Proteome change during meiotic maturation of mouse oocytes, metaphase II vs germinal vesicle stage

Fully grown mouse oocytes arrested at prophase I (germinal vesicle stage) were compared with mature eggs arrested at metaphase II, with the zona pellucida removed before whole-cell label-free proteomics. Maturation is driven largely by translation and degradation of stored maternal material, since transcription is silent at this time.

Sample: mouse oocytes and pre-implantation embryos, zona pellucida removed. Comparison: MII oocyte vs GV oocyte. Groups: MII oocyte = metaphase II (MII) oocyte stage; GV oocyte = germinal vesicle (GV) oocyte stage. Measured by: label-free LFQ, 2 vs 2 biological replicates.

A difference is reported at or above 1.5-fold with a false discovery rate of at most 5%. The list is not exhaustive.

Of 1101 proteins tested, 1 was higher and 1 lower in “MII oocyte” than in “GV oocyte”.

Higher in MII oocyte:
Ubiquitin carboxyl-terminal hydrolase 19 (Usp19): 24-fold, 2/2 agree.

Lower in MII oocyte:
RNA-binding protein with multiple splicing 2 (Rbpms2): 8.8-fold, 2/2 agree.

Very few proteins pass the test for change between the two oocyte stages, so the two found should be read as individual observations rather than a pathway-level shift.